## LOC400499 Vitellogenin domain-containing protein in Homo sapiens

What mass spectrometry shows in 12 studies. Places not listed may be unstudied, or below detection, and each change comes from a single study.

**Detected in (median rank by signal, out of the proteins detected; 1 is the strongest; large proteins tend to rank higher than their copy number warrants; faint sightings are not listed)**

- HFE145 cells [no. 1200 of 2400 (1 study)]
- skin-derived mast cells [no. 1700 of 4100 (1 study)]
- hCMEC/D3 cells [no. 1600 of 3200 (1 study)]
- colon mucosa [no. 1600 of 3300 (1 study)]
- MKN45 cells [no. 1500 of 2400 (1 study)]
- heart left ventricle [no. 2600 of 5500 (1 study)]
- H9 embryonic stem cells [no. 2800 of 4600 (1 study)]
- Ewing sarcoma cells [no. 3600 of 7300 (1 study)]

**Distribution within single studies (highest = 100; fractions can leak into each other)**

- SK-N-AS cells 100, Jurkat cells 49, CAL-33 cells 42, HEK293T cells 14

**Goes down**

- chronic BRAF-inhibitor resistant vs parental, both DMSO-treated, in human K029A melanoma cells: 1.5x (n=3)
- long-term estrogen-deprived (LTED) cells in their own estrogen-free medium vs parental cells in normal medium, in human MCF7 breast cancer cells: quantified only in parental (n=3)

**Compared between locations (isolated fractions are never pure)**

- cultured fibroblasts vs cultured keratinocytes, in Homo sapiens: 3.7x higher (n=5)

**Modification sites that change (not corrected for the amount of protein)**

- S2450 phosphorylation (M0QZD8): DYRK1A(WT)-SFB overexpression vs parental, in human RPE-1 retinal pigment epithelial cells: 1.7x higher (n=4)
- S2450 phosphorylation (M0QZD8): kinase-dead DYRK1A(K188R)-SFB vs wild-type DYRK1A-SFB overexpression, in human RPE-1 retinal pigment epithelial cells: 1.6x lower (n=4)